Title: PF3D7_0925700 Histone deacetylase in Plasmodium falciparum [Q7K6A1]

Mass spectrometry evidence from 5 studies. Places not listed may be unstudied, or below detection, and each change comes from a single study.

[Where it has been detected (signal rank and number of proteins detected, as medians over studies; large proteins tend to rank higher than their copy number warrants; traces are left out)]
cultured cells: no. 820 of 3800 (2 studies, 770 to 870)
asexual blood stage (Plasmodium falciparum with Homo sapiens): no. 1100 of 5900 (1 study)
cultured cells (Plasmodium falciparum with Homo sapiens): no. 810 of 2600 (1 study)
gametocytes: no. 2100 of 4300 (1 study)

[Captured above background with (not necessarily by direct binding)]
anti-HA immunoprecipitates from Plasmodium falciparum DiCre clone II3 parasites in human erythrocytes at 16 h post-invasion; PfAP2-P-3HA pull-down vs control pull-down: 6.3-fold (n=3)